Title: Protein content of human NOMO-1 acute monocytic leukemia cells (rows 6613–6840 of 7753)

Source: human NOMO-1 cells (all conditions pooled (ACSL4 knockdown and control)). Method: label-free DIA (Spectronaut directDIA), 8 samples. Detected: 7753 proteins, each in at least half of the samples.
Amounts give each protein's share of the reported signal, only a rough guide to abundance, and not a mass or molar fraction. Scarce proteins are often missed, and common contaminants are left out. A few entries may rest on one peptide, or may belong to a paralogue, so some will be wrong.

HACD2 (Very-long-chain (3R)-3-hydroxyacyl-CoA dehydratase 2): 3.3 ppm; ZNF689 (Zinc finger protein 689): 3.3 ppm; TRMT12 (tRNA wybutosine-synthesizing protein 2 homolog): 3.3 ppm, found in 7 of 8; RBM41 (RNA-binding protein 41): 3.3 ppm, found in 7 of 8; DISC1 (Disrupted in schizophrenia 1 protein): 3.3 ppm; TAF10 (Transcription initiation factor TFIID subunit 10): 3.3 ppm; EVI5L (EVI5-like protein): 3.3 ppm; BICRA (BRD4-interacting chromatin-remodeling complex-associated protein): 3.3 ppm; TBC1D22B (TBC1 domain family member 22B): 3.3 ppm; KHNYN (Protein KHNYN): 3.3 ppm; TNRC6B (Trinucleotide repeat-containing gene 6B protein): 3.3 ppm; CAMLG (Guided entry of tail-anchored proteins factor CAMLG): 3.3 ppm; METTL18 (Histidine protein methyltransferase 1 homolog): 3.3 ppm, found in 7 of 8; MOCS2 (Molybdopterin synthase catalytic subunit): 3.3 ppm; UBAC1 (Ubiquitin-associated domain-containing protein 1): 3.3 ppm; TENT4B (Terminal nucleotidyltransferase 4B): 3.3 ppm; FAM83H (Protein FAM83H): 3.3 ppm; SCAI (Protein SCAI): 3.3 ppm; ASXL1 (Polycomb group protein ASXL1): 3.2 ppm; CFAP97 (Cilia- and flagella-associated protein 97): 3.2 ppm; TMUB1 (Transmembrane and ubiquitin-like domain-containing protein 1): 3.2 ppm, found in 7 of 8; DNAJB6 (DnaJ homolog subfamily B member 6): 3.2 ppm; SLC39A8 (Metal cation symporter ZIP8): 3.2 ppm, found in 7 of 8; PHACTR2 (Phosphatase and actin regulator 2): 3.2 ppm; ENSEMBL:ENSBTAP00000037665 (taurus) similar to Pregnancy zone protein, partial): 3.2 ppm; LCMT2 (tRNA wybutosine-synthesizing protein 4): 3.2 ppm; BBX (HMG box transcription factor BBX): 3.2 ppm; GET1 (Guided entry of tail-anchored proteins factor 1): 3.2 ppm, found in 6 of 8; FPGT (Fucose-1-phosphate guanylyltransferase): 3.2 ppm.
PPP3R1 (Calcineurin subunit B type 1): 3.2 ppm; ERCC8 (DNA excision repair protein ERCC-8): 3.2 ppm, found in 7 of 8; POC5 (Centrosomal protein POC5): 3.2 ppm; PFKFB4 (6-phosphofructo-2-kinase/fructose-2,6-bisphosphatase 4): 3.2 ppm; BEND3 (BEN domain-containing protein 3): 3.2 ppm; DENND4A (C-myc promoter-binding protein): 3.2 ppm; TMEM9B (Transmembrane protein 9B): 3.2 ppm, found in 5 of 8; EPB41L5 (Band 4.1-like protein 5): 3.2 ppm; KLHDC2 (Kelch domain-containing protein 2): 3.2 ppm; ATP6V1F (V-type proton ATPase subunit F): 3.2 ppm, found in 7 of 8; PRDM2 (PR domain zinc finger protein 2): 3.2 ppm; GOLGA8J/GOLGA8K/GOLGA8T/… (Golgin subfamily A member 8J): 3.2 ppm; SYNJ2 (Synaptojanin-2): 3.2 ppm; UGCG (Ceramide glucosyltransferase): 3.2 ppm; HEATR5A (HEAT repeat-containing protein 5A): 3.2 ppm; ATP8B4 (Probable phospholipid-transporting ATPase IM): 3.2 ppm; PROS1 (Vitamin K-dependent protein S): 3.2 ppm, found in 6 of 8; FERRY3 (Ferry endosomal RAB5 effector complex subunit 3): 3.2 ppm; MUS81 (Structure-specific endonuclease subunit MUS81): 3.2 ppm; AAGAB (Alpha- and gamma-adaptin-binding protein p34): 3.2 ppm; PNPLA4 (Patatin-like phospholipase domain-containing protein 4): 3.2 ppm; TPST2 (Protein-tyrosine sulfotransferase 2): 3.2 ppm; TMTC3 (Protein O-mannosyl-transferase TMTC3): 3.2 ppm; LPIN1 (Phosphatidate phosphatase LPIN1): 3.2 ppm; LY75 (Lymphocyte antigen 75): 3.2 ppm; YDJC (Carbohydrate deacetylase): 3.2 ppm, found in 5 of 8; MT1X (Metallothionein-1X): 3.2 ppm, found in 4 of 8; NANP (N-acylneuraminate-9-phosphatase): 3.2 ppm; ZNF888 (Zinc finger protein 888): 3.1 ppm.
ATP7A (Copper-transporting ATPase 1): 3.1 ppm; STAB1 (Stabilin-1): 3.1 ppm; STK11 (Serine/threonine-protein kinase STK11): 3.1 ppm; IFRD1 (Interferon-related developmental regulator 1): 3.1 ppm; NCALD (Neurocalcin-delta): 3.1 ppm, found in 7 of 8; RCBTB2 (RCC1 and BTB domain-containing protein 2): 3.1 ppm; TUBGCP5 (Gamma-tubulin complex component 5): 3.1 ppm; GEMIN8 (Gem-associated protein 8): 3.1 ppm; FARP1 (FERM, ARHGEF and pleckstrin domain-containing protein 1): 3.1 ppm, found in 5 of 8; AP4B1 (AP-4 complex subunit beta-1): 3.1 ppm; NABP1 (SOSS complex subunit B2): 3.1 ppm, found in 7 of 8; PDLIM2 (PDZ and LIM domain protein 2): 3.1 ppm; PEX19 (Peroxisomal biogenesis factor 19): 3.1 ppm; DOK2 (Docking protein 2): 3.1 ppm; GORASP1 (Golgi reassembly-stacking protein 1): 3.1 ppm, found in 7 of 8; UGGT2 (UDP-glucose:glycoprotein glucosyltransferase 2): 3.1 ppm; TTC33 (Tetratricopeptide repeat protein 33): 3.1 ppm; FEM1B (Protein fem-1 homolog B): 3.1 ppm; PLEKHA3 (Pleckstrin homology domain-containing family A member 3): 3.1 ppm, found in 7 of 8; DUSP9 (Dual specificity protein phosphatase 9): 3.1 ppm, found in 5 of 8; GPAT2 (Glycerol-3-phosphate acyltransferase 2, mitochondrial): 3.1 ppm; LRRC20 (Leucine-rich repeat-containing protein 20): 3.1 ppm, found in 7 of 8; FIG4 (Polyphosphoinositide phosphatase): 3.1 ppm; COQ8B (Atypical kinase COQ8B, mitochondrial): 3.1 ppm; NET1 (Neuroepithelial cell-transforming gene 1 protein): 3.1 ppm; MEFV (Pyrin): 3.1 ppm; FBXL6 (F-box/LRR-repeat protein 6): 3.1 ppm; DNMBP (Dynamin-binding protein): 3.1 ppm; E4F1 (Transcription factor E4F1): 3.1 ppm.
HERC6 (Probable E3 ubiquitin-protein ligase HERC6): 3.1 ppm, found in 7 of 8; H2BC18/H2BC9 (Histone H2B type 2-F): 3.1 ppm; PRKX (cAMP-dependent protein kinase catalytic subunit PRKX): 3.1 ppm; TAF3 (Transcription initiation factor TFIID subunit 3): 3.1 ppm; ZNF696 (Zinc finger protein 696): 3.1 ppm, found in 7 of 8; TRAF3IP1 (TRAF3-interacting protein 1): 3.1 ppm; FOXJ3 (Forkhead box protein J3): 3.1 ppm; ALG12 (Dol-P-Man:Man(7)GlcNAc(2)-PP-Dol alpha-1,6-mannosyltransferase): 3.1 ppm; IL1RN (Interleukin-1 receptor antagonist protein): 3.1 ppm; AUH (Methylglutaconyl-CoA hydratase, mitochondrial): 3 ppm, found in 6 of 8; MPRIP (Myosin phosphatase Rho-interacting protein): 3 ppm; CTIF (CBP80/20-dependent translation initiation factor): 3 ppm; GCNT1 (Beta-1,3-galactosyl-O-glycosyl-glycoprotein beta-1,6-N-acetylglucosaminyltransferase): 3 ppm, found in 7 of 8; ZNHIT1 (Zinc finger HIT domain-containing protein 1): 3 ppm; DENND3 (DENN domain-containing protein 3): 3 ppm; COPZ2 (Coatomer subunit zeta-2): 3 ppm; JADE1 (Protein Jade-1): 3 ppm; MPI (Mannose-6-phosphate isomerase): 3 ppm; ZDHHC2 (Palmitoyltransferase ZDHHC2): 3 ppm, found in 7 of 8; SLC41A3 (Solute carrier family 41 member 3): 3 ppm; CENPN (Centromere protein N): 3 ppm; BPHL (Serine hydrolase BPHL): 3 ppm; RUFY3 (Protein RUFY3): 3 ppm, found in 6 of 8; GANC (Neutral alpha-glucosidase C): 3 ppm; SYNJ2BP (Synaptojanin-2-binding protein): 3 ppm; TPCN1 (Two pore channel protein 1): 3 ppm; FAM118A (Protein FAM118A): 3 ppm; CXXC5 (CXXC-type zinc finger protein 5): 3 ppm, found in 6 of 8; TCP11L1 (T-complex protein 11-like protein 1): 3 ppm, found in 7 of 8.
FAM117A (Protein FAM117A): 3 ppm; BCL2L11 (Bcl-2-like protein 11): 3 ppm, found in 7 of 8; C6orf136 (Uncharacterized protein C6orf136): 3 ppm; ATF2 (Cyclic AMP-dependent transcription factor ATF-2): 3 ppm; AP5Z1 (AP-5 complex subunit zeta-1): 3 ppm; PDRG1 (p53 and DNA damage-regulated protein 1): 3 ppm; TP53INP2 (Tumor protein p53-inducible nuclear protein 2): 3 ppm, found in 7 of 8; EME1 (Structure-specific endonuclease subunit EME1): 3 ppm; EPC2 (Enhancer of polycomb homolog 2): 3 ppm; BIRC2 (Baculoviral IAP repeat-containing protein 2): 3 ppm; DEPDC5 (GATOR1 complex protein DEPDC5): 3 ppm; DSN1 (Kinetochore-associated protein DSN1 homolog): 3 ppm; SAMD9L (Sterile alpha motif domain-containing protein 9-like): 3 ppm; PPP2R3B (Serine/threonine-protein phosphatase 2A regulatory subunit B'' subunit beta): 3 ppm; HYPK (Huntingtin-interacting protein K): 3 ppm, found in 7 of 8; CSNK1G2 (Casein kinase I isoform gamma-2): 3 ppm; PROCR (Endothelial protein C receptor): 3 ppm, found in 7 of 8; PIGX (GPI alpha-1,4-mannosyltransferase I, stabilizing subunit): 3 ppm, found in 7 of 8; ZNF143 (Zinc finger protein 143): 2.9 ppm; DMD (Dystrophin): 2.9 ppm, found in 6 of 8; ODF2 (Outer dense fiber protein 2): 2.9 ppm; CD300LB (CMRF35-like molecule 7): 2.9 ppm; ZFY/ZFX (Zinc finger Y-chromosomal protein): 2.9 ppm; PTOV1 (Prostate tumor-overexpressed gene 1 protein): 2.9 ppm; FHIP1B (FHF complex subunit HOOK-interacting protein 1B): 2.9 ppm; HECTD4 (Probable E3 ubiquitin-protein ligase HECTD4): 2.9 ppm; ANTXR2 (Anthrax toxin receptor 2): 2.9 ppm; SELENOO (Protein adenylyltransferase SelO, mitochondrial): 2.9 ppm; PANK1 (Pantothenate kinase 1): 2.9 ppm.
ACBD5 (Acyl-CoA-binding domain-containing protein 5): 2.9 ppm; IQCB1 (IQ calmodulin-binding motif-containing protein 1): 2.9 ppm; SELENOS (Selenoprotein S): 2.9 ppm; MLLT3 (Protein AF-9): 2.9 ppm; INPP5A (Inositol polyphosphate-5-phosphatase A): 2.9 ppm; ZMYM1 (Zinc finger MYM-type protein 1): 2.9 ppm; CENPI (Centromere protein I): 2.9 ppm; ALDH1A1 (Aldehyde dehydrogenase 1A1): 2.9 ppm, found in 5 of 8; WDR46 (WD repeat-containing protein 46): 2.9 ppm; DMXL1 (DmX-like protein 1): 2.9 ppm; SPTBN2 (Spectrin beta chain, non-erythrocytic 2): 2.9 ppm, found in 7 of 8; BEX1 (Protein BEX1): 2.9 ppm, found in 7 of 8; MICALL2 (MICAL-like protein 2): 2.9 ppm; RELN (Reelin): 2.9 ppm, found in 6 of 8; ACY3 (N-acyl-aromatic-L-amino acid amidohydrolase (carboxylate-forming)): 2.9 ppm, found in 7 of 8; CENPL (Centromere protein L): 2.9 ppm, found in 7 of 8; PTRHD1 (Putative peptidyl-tRNA hydrolase PTRHD1): 2.9 ppm; ZNF93 (Zinc finger protein 93): 2.9 ppm; PHAF1 (Phagosome assembly factor 1): 2.9 ppm, found in 7 of 8; KANK1 (KN motif and ankyrin repeat domain-containing protein 1): 2.9 ppm; BLOC1S4 (Biogenesis of lysosome-related organelles complex 1 subunit 4): 2.9 ppm; MELK (Maternal embryonic leucine zipper kinase): 2.9 ppm, found in 7 of 8; LENG9 (Leukocyte receptor cluster member 9): 2.9 ppm; PSMC3IP (Homologous-pairing protein 2 homolog): 2.9 ppm; FBXO46 (F-box only protein 46): 2.9 ppm; S100A6 (Protein S100-A6): 2.9 ppm, found in 7 of 8; TSPAN13 (Tetraspanin-13): 2.9 ppm, found in 7 of 8; FBXO42 (F-box only protein 42): 2.9 ppm, found in 7 of 8; ADAM15 (Disintegrin and metalloproteinase domain-containing protein 15): 2.9 ppm.
UBN2 (Ubinuclein-2): 2.9 ppm, found in 7 of 8; FER (Tyrosine-protein kinase Fer): 2.8 ppm; HIDE1 (Protein HIDE1): 2.8 ppm, found in 6 of 8; SCLT1 (Sodium channel and clathrin linker 1): 2.8 ppm; LRRC41 (Leucine-rich repeat-containing protein 41): 2.8 ppm; CREBBP (CREB-binding protein): 2.8 ppm; NEBL (Nebulette): 2.8 ppm, found in 6 of 8; KIF21B (Kinesin-like protein KIF21B): 2.8 ppm; SOCS2 (Suppressor of cytokine signaling 2): 2.8 ppm; NUDT18 (8-oxo-dGDP phosphatase NUDT18): 2.8 ppm; CCDC18 (Coiled-coil domain-containing protein 18): 2.8 ppm, found in 7 of 8; LIN9 (Protein lin-9 homolog): 2.8 ppm; EMILIN2 (EMILIN-2): 2.8 ppm; CXCR4 (C-X-C chemokine receptor type 4): 2.8 ppm; SHC2 (SHC-transforming protein 2): 2.8 ppm, found in 7 of 8; MICAL2 ([F-actin]-monooxygenase MICAL2): 2.8 ppm; PIK3R6 (Phosphoinositide 3-kinase regulatory subunit 6): 2.8 ppm; TAF1B (TATA box-binding protein-associated factor RNA polymerase I subunit B): 2.8 ppm, found in 7 of 8; KIF18B (Kinesin-like protein KIF18B): 2.8 ppm; RAB23 (Ras-related protein Rab-23): 2.8 ppm, found in 7 of 8; SSH2 (Protein phosphatase Slingshot homolog 2): 2.8 ppm; BSDC1 (BSD domain-containing protein 1): 2.8 ppm; TAF5L (TAF5-like RNA polymerase II p300/CBP-associated factor-associated factor 65 kDa subunit 5L): 2.8 ppm; ME3 (NADP-dependent malic enzyme, mitochondrial): 2.8 ppm; TUBB8 (Tubulin beta-8 chain): 2.8 ppm, found in 7 of 8; UPP1 (Uridine phosphorylase 1): 2.8 ppm; NFAM1 (NFAT activation molecule 1): 2.8 ppm; FBXO6 (F-box only protein 6): 2.8 ppm; SLC36A4 (Neutral amino acid uniporter 4): 2.8 ppm.
R3HCC1L (Coiled-coil domain-containing protein R3HCC1L): 2.8 ppm; DOT1L (Histone-lysine N-methyltransferase, H3 lysine-79 specific): 2.8 ppm; UBXN8 (UBX domain-containing protein 8): 2.8 ppm; GBP1 (Guanylate-binding protein 1): 2.8 ppm, found in 7 of 8; MCPH1 (Microcephalin): 2.8 ppm; KIF13A (Kinesin-like protein KIF13A): 2.8 ppm, found in 7 of 8; NLRC4 (NLR family CARD domain-containing protein 4): 2.8 ppm; ZNF48 (Zinc finger protein 48): 2.8 ppm; PRR14 (Proline-rich protein 14): 2.8 ppm; GINS3 (DNA replication complex GINS protein PSF3): 2.8 ppm; SENP6 (Sentrin-specific protease 6): 2.8 ppm; DPP8 (Dipeptidyl peptidase 8): 2.8 ppm, found in 7 of 8; PALM (Paralemmin-1): 2.8 ppm, found in 7 of 8; SLC11A2 (Natural resistance-associated macrophage protein 2): 2.8 ppm; COQ10B (Coenzyme Q-binding protein COQ10 homolog B, mitochondrial): 2.8 ppm, found in 7 of 8; DCLRE1A (DNA cross-link repair 1A protein): 2.8 ppm; ASB3 (Ankyrin repeat and SOCS box protein 3): 2.8 ppm; CENPT (Centromere protein T): 2.7 ppm; XPC (DNA repair protein complementing XP-C cells): 2.7 ppm; SEMA3C (Semaphorin-3C): 2.7 ppm, found in 7 of 8; KLHL6 (Kelch-like protein 6): 2.7 ppm; DDX11L8 (Putative ATP-dependent DNA helicase DDX11-like protein 8): 2.7 ppm; ZBTB11 (Zinc finger and BTB domain-containing protein 11): 2.7 ppm; EPC1 (Enhancer of polycomb homolog 1): 2.7 ppm; DHX32 (Putative pre-mRNA-splicing factor ATP-dependent RNA helicase DHX32): 2.7 ppm.